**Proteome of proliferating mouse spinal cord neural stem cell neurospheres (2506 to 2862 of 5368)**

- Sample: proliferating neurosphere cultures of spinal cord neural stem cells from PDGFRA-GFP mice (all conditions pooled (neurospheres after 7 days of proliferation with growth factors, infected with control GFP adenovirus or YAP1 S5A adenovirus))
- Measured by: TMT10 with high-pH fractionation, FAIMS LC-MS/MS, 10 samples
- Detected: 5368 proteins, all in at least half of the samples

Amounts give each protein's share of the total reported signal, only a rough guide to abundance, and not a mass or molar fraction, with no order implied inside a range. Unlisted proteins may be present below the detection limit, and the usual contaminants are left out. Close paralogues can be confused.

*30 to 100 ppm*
- Aamdc
- Abhd17b
- Acad8
- Acp1
- Acp2
- Acsl5
- Adam9
- Adgrg1
- Aldh16a1
- Alg11
- Ankhd1
- Ankle2
- Ap2s1
- Ap3s1
- Aplp2
- Arap1
- Arfgap1
- Arhgef40
- Armc8
- Armh3
- Ascc3
- Ash2l
- Aspscr1
- Atg2b
- Atp1b2
- Atp5mf
- Atp6v1d
- Atp6v1e1
- Auh
- Babam2
- Bag2
- Bag3
- Bag5
- Bcan
- Bcr
- Bod1l
- Casp7
- Ccdc12
- Ccdc6
- Ccnd1
- Ccnt1
- Cep55
- Cert1
- Cetn2
- Cfap20
- Cfap418
- Cggbp1
- Chchd2
- Coa7
- Coasy
- Cops6
- Cox5a
- Cpe
- Cpne2
- Cpped1
- Creld2
- Ctnnbl1
- Cul7
- Cux1
- Cwc22
- Cwc27
- Cyb5r1
- Daam1
- Dclk1
- Dclk2
- Ddah2
- Dennd2a
- Denr
- Dgcr8
- Dhcr7
- Dhrs7b
- Diaph2
- Dmd
- Dnaaf10
- Dnaaf5
- Dpf2
- Dpp9
- Dusp3
- Ece1
- Ect2
- Ei24
- Eif2b4
- Eipr1
- Elmo1
- Elp2
- Emg1
- Eny2
- Epb41l5
- Erlin1
- Ethe1
- Exoc2
- Exosc8
- Fads1
- Fads3
- Fahd1
- Fahd2a
- Fam114a1
- Fhl3
- Fnta
- Fstl1
- Fyttd1
- Gale
- Gamt
- Gfus
- Ggh
- Glul
- Gmppa
- Gmpr2
- Gnao1
- Golm2
- Gpat4
- Gpm6b
- Gripap1
- Grsf1
- Gstk1
- Gtf2b
- Gtf2f1
- Gtf3c4
- Hacd2
- Hars2
- Hepacam
- Hmbs
- Hmmr
- Hprt1
- Hras
- Hsdl1
- Htatsf1
- Igbp1
- Inpp5f
- Iqsec1
- Isca2
- Itch
- Jmjd1c
- Jmjd6
- Jpt1
- Jpt2
- Kdelr1/Kdelr2
- Kgd4
- Kpna1
- Lig3
- Llgl1
- Lnpk
- Lonp2
- Lrrc42
- Lrrc4b
- Lrrc58
- Ltn1
- Lypla1
- Man1b1
- Map3k4
- Mars2
- Mboat7
- Me2
- Med1
- Melk
- Metap1
- Mettl26
- Mid1
- Minpp1
- Mkln1
- Mmab
- Mpst
- Mrpl24
- Mrpl28
- Mrpl30
- Mrpl45
- Mrpl55
- Mrps5
- Mrtfb
- Msi1
- Mt3
- Mtnd5
- Mvk
- Nacc1
- Naglu
- Nceh1
- Ndufa7
- Ndufaf7
- Ndufb10
- Ndufc2
- Ndufs4
- Nedd8
- Nek6
- Nfu1
- Nhlrc2
- Nipsnap3b
- Nkrf
- Nob1
- Npl
- Nqo2
- Nudcd3
- Nup37
- Nup43
- Nup85
- Orc2
- Osgep
- Ostf1
- Otud6b
- Oxsr1
- Pakap
- Pard3
- Pcmt1
- Pcyt2
- Pdpk1
- Pdzd11
- Pex14
- Pex3
- Pfdn1
- Phf2
- Phf3
- Plcd1
- Plcl1
- Pld1
- Plrg1
- Pmm2
- Pnkp
- Pogz
- Pola2
- Pold3
- Poldip3
- Pole
- Polr2c
- Polr2h
- Pom121
- Pop1
- Ppan
- Ppcs
- Ppih
- Ppil2
- Ppil3
- Ppm1f
- Ppp1r18
- Ppp1r8
- Ppp3r1
- Ppwd1
- Praf2
- Preb
- Prepl
- Prkaa1
- Prkab1
- Prkca
- Prxl2a
- Psmd10
- Ptar1
- Ptpn1
- Ptrh2
- Q922M7 (Ashwin)
- Rab12
- Rab21
- Rab4b
- Rab5a
- Rad23a
- Rc3h1
- Rela
- Rfc3
- Rhog
- Rnaseh2b
- Rnaset2b/Rnaset2a
- Rpa2
- Rpa3
- Rprd1b
- Rps27l
- Rrp8
- Rusf1
- Rybp
- S100a10
- Sall2
- Sap30bp
- Scamp2
- Sdf2
- Sec23b
- Seh1l
- Sel1l
- Selenof
- Septin10
- Septin3
- Septin5
- Sf3b6
- Sh3bgrl
- Shroom2
- Skic3
- Slc1a3
- Slc27a4
- Slc5a3
- Slc7a1
- Slirp
- Smarcd1
- Smc6
- Smyd3
- Snap47
- Snrnp40
- Snrpg
- Spag7
- Spcs3
- Specc1
- Spg7
- Spryd4
- Spryd7
- Sptlc1
- Sptlc2
- Srek1
- Srl
- Srsf5
- Ssr4
- Ston1
- Strn
- Stxbp1
- Sulf2
- Sun2
- Surf4
- Suz12
- Szrd1
- Taf15
- Tbc1d17
- Tbce
- Tcf25
- Tfam
- Tia1
- Timm23
- Tmem165
- Tmem245
- Tmf1
- Tnrc6a
- Tns1
- Toe1
- Tollip
- Tom1l2
- Topbp1
- Traf6
- Tram1
- Trim25
- Trio
- Trip4
- Trmt10c
- Trmt112
- Trmt2a
- Tspan3
- Ttc5
- Tubb2b
- Tubgcp2
- Txndc17
- Tyms
- Ubqln4
- Ubxn1
- Uck2
- Ufl1
- Utp6
- Uxs1
- Vac14
- Vps11
- Vps25
- Wapl
- Wdr33
- Wipi2
- Zc2hc1a
- Znf512
- Zw10